Title: CTHT_0049680, Trehalose-6-phosphate synthase-like protein in Chaetomium thermophilum

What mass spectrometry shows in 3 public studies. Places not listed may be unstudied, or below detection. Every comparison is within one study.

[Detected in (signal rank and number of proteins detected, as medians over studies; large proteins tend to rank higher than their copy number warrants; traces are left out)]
• mycelium; no. 760 of 3700 (1 study)
• cultured cells; no. 1200 of 5000 (1 study)

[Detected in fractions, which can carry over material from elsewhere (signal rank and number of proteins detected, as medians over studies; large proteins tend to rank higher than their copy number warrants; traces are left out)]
• cultured cells, high-molecular-weight SEC fractions; no. 370 of 3000 (1 study)